Title: Library-matched metabolites in feces of wild-type and Fxr/Shp double knockout mice

Feces were collected from male and female wild-type mice and from mice lacking both FXR (Nr1h4) and SHP (Nr0b2), two nuclear receptors that restrain bile acid synthesis. Without them, bile acids build up and the mice become cholestatic and prone to liver cancer, more so in males. A few of the knockout mice were fed cholestyramine, a resin that binds bile acids in the gut and increases their loss in feces. Fecal extracts were profiled by untargeted positive-mode LC-MS/MS.

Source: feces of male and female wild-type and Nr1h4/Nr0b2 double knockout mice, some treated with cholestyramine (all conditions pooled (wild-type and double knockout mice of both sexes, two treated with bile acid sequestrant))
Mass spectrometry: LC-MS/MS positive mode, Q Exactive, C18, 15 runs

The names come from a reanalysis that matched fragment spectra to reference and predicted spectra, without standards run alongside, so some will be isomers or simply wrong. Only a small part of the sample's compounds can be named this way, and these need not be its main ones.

molecule	runs_identified_in
Pantothenic acid	13/15
12-Ketolithocholic acid	12/15
N-Acetylglutamic acid	9/15
Cholic acid	8/15
Diferuloylputrescine	6/15
Pyridoxine	4/15
Tyrosine	4/15
Dihydrodaidzein	2/15
Lumichrome	2/15
Methionine	2/15

Cholic acid and 12-ketolithocholic acid, a bacterial oxidation product of deoxycholic acid, are among the bile acids identified. Several compounds come from the plant-based chow or its breakdown by gut bacteria, including diferuloylputrescine and the soy isoflavone metabolite dihydrodaidzein. The list pools animals of both genotypes, both sexes and the cholestyramine-fed group, so it describes mouse feces in general and not any one condition.